Arabidopsis thaliana CITRX (Thioredoxin-like protein CITRX, chloroplastic) [Q9M7X9]

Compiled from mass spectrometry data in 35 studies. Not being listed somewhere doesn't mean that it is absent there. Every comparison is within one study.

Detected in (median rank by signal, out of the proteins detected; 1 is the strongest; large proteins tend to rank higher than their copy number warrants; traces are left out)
• seedling — no. 1400 of 4700 (15 studies, middle half 1200 to 2100)
• leaf — no. 1400 of 3100 (2 studies, 1100 to 1700)
• shoot — no. 1900 of 4400 (3 studies, 1500 to 3000)
• rosette — no. 2100 of 4600 (2 studies, 2000 to 2200)
• whole plant — no. 2200 of 4600 (5 studies, 900 to 2700)

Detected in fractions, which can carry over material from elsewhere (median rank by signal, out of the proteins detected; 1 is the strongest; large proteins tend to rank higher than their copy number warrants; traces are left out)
• leaf, thylakoid membranes — no. 340 of 2000 (1 study)
• shoot, thylakoids — no. 450 of 2600 (1 study)
• cell suspension culture, soluble fraction — no. 1600 of 6000 (1 study)
• seed, polysomes — no. 1700 of 6400 (1 study)

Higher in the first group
• seeds of Arabidopsis thaliana accession Col-0; imbibed (48 h) vs after-ripened seeds, monosomal fraction: 3.5-fold (n=3)
• seedlings of Arabidopsis thaliana Col-0; clpc1 mutant vs wild type: 2-fold (n=3)
• whole seedlings of Arabidopsis thaliana Col-0 grown 3 days in the dark; 8 h white light vs 0 h (etiolated): 1.7-fold (n=3)
• whole seedlings of Arabidopsis thaliana Col-0 grown 3 days in the dark; 24 h white light vs 0 h (etiolated): 3.2-fold (n=3)
• whole seedlings of Arabidopsis thaliana Col-0 grown 3 days in the dark; 48 h white light vs 0 h (etiolated): 3-fold (n=3)
• whole seedlings of Arabidopsis thaliana Col-0 grown 3 days in the dark; 72 h white light vs 0 h (etiolated): 3.4-fold (n=3)
• whole seedlings of Arabidopsis thaliana Col-0 grown 3 days in the dark; 96 h white light vs 0 h (etiolated): 3.1-fold (n=3)
• 3-day-old Arabidopsis thaliana seedlings; bpg2-2 mutant vs wild type: 2.3-fold (n=3)
• 3-day-old Arabidopsis thaliana seedlings; bpg2 mutant with heterozygous uS10c deletion vs wild type: 1.8-fold (n=3)
• Arabidopsis thaliana cell suspension cultures; light-grown vs dark-grown: 2.1-fold (n=4)

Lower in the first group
• seeds of Arabidopsis thaliana accession Cvi-0; imbibed (48 h) vs after-ripened seeds, monosomal fraction: 2.9-fold (n=3)
• seeds of Arabidopsis thaliana accession Cvi-0 vs seeds of Arabidopsis thaliana accession Col-0; Cvi-0 vs Col-0, imbibed seeds, monosomal fraction: 5.5-fold (n=3)
• seeds of Arabidopsis thaliana accession Cvi-0 vs seeds of Arabidopsis thaliana accession Col-0; Cvi-0 vs Col-0, imbibed seeds, polysomal fraction: 3.5-fold (n=3)
• 6-day-old Arabidopsis thaliana Col-0 seedlings; lincomycin vs untreated, in Col-0: 7.3-fold (n=3)
• Arabidopsis thaliana Col-0 plants; carbon starvation vs control with carbon: 2.2-fold (n=4)
• Arabidopsis thaliana Col-0 plants; nitrogen starvation vs control with nitrogen: 5-fold (n=4)
• Arabidopsis thaliana plants; carbon starvation vs control with carbon, in atg5 knockout: 3.7-fold (n=4)
• Arabidopsis thaliana plants; nitrogen starvation vs control with nitrogen, in atg5 knockout: 14-fold (n=4); this study has 4 more such comparisons

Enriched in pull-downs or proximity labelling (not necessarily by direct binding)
• anti-GFP pull-downs from nuclear extracts of induced inflorescences of Arabidopsis thaliana pSPL:SPL-GFP pAP1:AP1-GR ap1 cal plants at 9 days after induction vs nuclear extracts of induced inflorescences of Arabidopsis thaliana pSPL:SPL-GFP pAP1:AP1-GR ap1 cal plants at 9 days after induction; SPL-GFP anti-GFP pull-down vs input: 3.7-fold (n=4)
• anti-GFP pull-downs from leaves of adult Arabidopsis thaliana plants inoculated with Pseudomonas syringae pv. tomato DC3000 hrcC-; YFP-RH3 pull-down vs untransformed control, Pst DC3000 hrcC- inoculated: 6.9-fold (n=3)
• anti-GFP pull-downs from leaves of adult Arabidopsis thaliana plants inoculated with Pseudomonas syringae pv. tomato DC3000 (HopZ1a); YFP-RH3 pull-down vs untransformed control, Pst DC3000 (HopZ1a) inoculated: 3.7-fold (n=3)
• anti-GFP pull-downs from nucleus-enriched extracts of 10-day-old Arabidopsis thaliana seedlings; ACINUS-VENUS-TurboID pull-down vs YFP-TurboID control pull-down: quantified only in ACINUS bait (n=3)